== CRK2, Cysteine-rich receptor-like protein kinase 2, Arabidopsis thaliana ==

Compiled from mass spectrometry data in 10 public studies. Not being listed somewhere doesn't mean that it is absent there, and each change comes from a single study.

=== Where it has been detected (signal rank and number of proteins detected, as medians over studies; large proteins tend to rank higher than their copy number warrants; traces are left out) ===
• leaf epidermis — rank 2200 of 3700 (1 study)
• shoot — rank 2600 of 5000 (2 studies, 1300 to 3800)
• seedling — rank 3700 of 6300 (3 studies, 3600 to 4000)

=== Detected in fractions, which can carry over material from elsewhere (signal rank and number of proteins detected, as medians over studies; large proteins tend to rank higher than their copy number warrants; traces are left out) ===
• cultured cells, clathrin-coated vesicles — rank 620 of 3400 (1 study)

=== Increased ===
• snap33-1 mutant vs wild type [12-day-old Arabidopsis thaliana seedlings]: 1.6× (n=3)

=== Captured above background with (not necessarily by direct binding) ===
• CASP1-TurboID vs cytosolic TurboID [streptavidin pull-downs from roots of Arabidopsis thaliana seedlings fed biotin]: quantified only in CASP1-TurboID (n=3)

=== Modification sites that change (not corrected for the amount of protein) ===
• S48 phosphorylation (Q9LJL9): phosphite vs phosphate-starved [Arabidopsis thaliana suspension cell cultures]: 4.9× lower (n=3)
• T55 phosphorylation (Q9LJL9): phosphite vs phosphate-starved [Arabidopsis thaliana suspension cell cultures]: 4.3× lower (n=3)